Title: gppA (Guanosine-5'-triphosphate,3'-diphosphate pyrophosphatase), Escherichia coli

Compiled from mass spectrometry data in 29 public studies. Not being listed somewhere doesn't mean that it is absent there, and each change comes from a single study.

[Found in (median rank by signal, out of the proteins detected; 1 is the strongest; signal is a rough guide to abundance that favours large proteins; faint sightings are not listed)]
- cultured cells (Escherichia coli with Piromyces finnis) — rank 1000 of 1600 (1 study)
- biofilm — rank 1300 of 2400 (1 study)
- cultured cells — rank 1200 of 2100 (25 studies, middle half 1000 to 1300)
- cultured cells (Escherichia coli with Escherichia virus T7) — rank 1500 of 2700 (1 study)
- cultured cells (Escherichia coli with Escherichia phage hildybeyeler) — rank 1500 of 2400 (1 study)

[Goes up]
- evolved K4Me2 vs K4e parental strain, during mevalonate production, in engineered formatotrophic Escherichia coli K4 strains carrying the mevalonate pathway plasmid: 13x (n=4)

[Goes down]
- sdsR deletion vs wild type, in Escherichia coli K-12 MG1655 cells grown in Gutnick minimal medium and nitrogen-starved for 24 h: 1.3x (n=3)
- recA deletion vs wild type, both treated with ciprofloxacin, in Escherichia coli clinical isolate FI14 cultures in LB medium: 1.7x (n=6)